## PRSS22 – Brain-specific serine protease 4 in Homo sapiens

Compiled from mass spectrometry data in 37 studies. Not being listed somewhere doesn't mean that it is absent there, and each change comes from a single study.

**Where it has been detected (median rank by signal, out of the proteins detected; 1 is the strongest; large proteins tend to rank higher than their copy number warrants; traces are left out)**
stratum corneum | #720 of 3500 (1 study)
seminal plasma | #380 of 780 (1 study)
semen | #580 of 1300 (2 studies, 450 to 710)
organotypic epidermis | #1600 of 6700 (1 study)
uterine fluid | #980 of 2400 (1 study)
tear fluid | #1100 of 2700 (6 studies, 570 to 2100)
urine | #1100 of 2300 (1 study)
bronchial epithelial cells (Homo sapiens with Severe acute respiratory syndrome coronavirus 2) | #2400 of 5400 (1 study)
bronchial epithelial cells (Homo sapiens with Severe acute respiratory syndrome-related coronavirus) | #2900 of 5400 (1 study)
SU.86.86 cells | #3700 of 7900 (1 study)
skin organoid epidermis | #4100 of 7100 (1 study)
HPAC cells | #4100 of 6100 (1 study)
prostate cancer organoids | #4600 of 7100 (1 study)

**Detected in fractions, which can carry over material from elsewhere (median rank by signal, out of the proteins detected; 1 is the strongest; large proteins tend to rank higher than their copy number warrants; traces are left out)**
colorectal cancer organoids, culture medium | #74 of 3700 (1 study)
nasal epithelial cells, mucus | #190 of 4000 (1 study)
COLO 205 cells, culture medium | #200 of 2200 (1 study)
A431 cells, culture medium | #170 of 1100 (1 study)
bronchial epithelial cells, mucus | #360 of 4000 (1 study)
pancreatic cancer cell lines, culture medium | #260 of 1800 (1 study)
HT-29 cells, culture medium | #310 of 2200 (1 study)
Caco-2 cells, culture medium | #330 of 2100 (2 studies, 130 to 540)
JEG-3 cells, extracellular vesicles (Homo sapiens with Zika virus) | #310 of 1600 (1 study)
RKO cells, culture medium | #370 of 2200 (1 study)
LS1034 cells, culture medium | #800 of 5700 (1 study)
HBEC34-KT cells, culture medium | #790 of 5000 (1 study)
COLO 205 cells, extracellular vesicles | #520 of 2100 (1 study)
BxPC-3 cells, culture medium | #680 of 2600 (1 study)
pancreatic ductal adenocarcinoma cells, secretome | #860 of 3100 (1 study)
HNSCC cell lines, culture medium | #860 of 3000 (1 study)

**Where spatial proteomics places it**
nucleus (UniProt gives secreted) | NCI-H1975 cells, NCI-H727 cells

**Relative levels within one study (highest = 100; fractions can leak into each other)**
NCI-H1975 cells culture medium 100, NCI-H1437 cells culture medium 31

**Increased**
human Calu-3 lung adenocarcinoma cells | ancestral SARS-CoV-2 (7 days) vs not infected | 1.3× (n=3)
human Calu-3 lung adenocarcinoma cells | alpha variant SARS-CoV-2 (7 days) vs not infected | 1.4× (n=3)
human PaTu-8902 pancreatic cancer cells | 500 nM brequinar (7 days) vs DMSO | 2.6× (n=3)
human PaTu-8902 pancreatic cancer cells | 5 uM brequinar (7 days) vs DMSO | 3.2× (n=3)
human SW1222 colorectal cancer cells | hypoxia vs normoxia, both at pH 6.4 | 7.3× (n=3)

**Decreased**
primary normal human bronchial epithelial cells (NHBE) grown in culture | DZNep vs vehicle, SARS-CoV-2 infected | 3.3× (n=6)
human Calu-3 cells | SARS-CoV-2 infection (24 h) vs mock | 2.5× (n=3)
conditioned medium of human DiFi colorectal cancer cells | 3D bioreactor vs 2D plate culture, exomeres | quantified only in Exomere 2D (n=3)
conditioned medium of human DiFi colorectal cancer cells | 3D bioreactor vs 2D plate culture, supermeres | 4.4× (n=3)

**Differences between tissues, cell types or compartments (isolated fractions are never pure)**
conditioned medium of human DiFi colorectal cancer cells | supermeres vs extracellular vesicle pellet, 2D culture | 3.2× higher (n=3)